== qdpr – Quinoid dihydropteridine reductase, Xenopus tropicalis [Q5HZU9] ==

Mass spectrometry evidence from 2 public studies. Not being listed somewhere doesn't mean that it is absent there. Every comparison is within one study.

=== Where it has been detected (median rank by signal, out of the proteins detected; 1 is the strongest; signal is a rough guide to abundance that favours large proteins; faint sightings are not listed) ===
• back skin — no. 240 of 2100 (1 study)
• toe tip with claw — no. 300 of 2100 (1 study)
• toe tip — no. 450 of 2300 (1 study)
• embryo — no. 640 of 1900 (1 study)

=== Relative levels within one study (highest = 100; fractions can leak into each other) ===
• back skin 100, toe tip with claw 78, toe tip 34

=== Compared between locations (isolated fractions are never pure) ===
• Xenopus tropicalis | clawless outer toe tips vs back skin | 2.8-fold lower (n=3)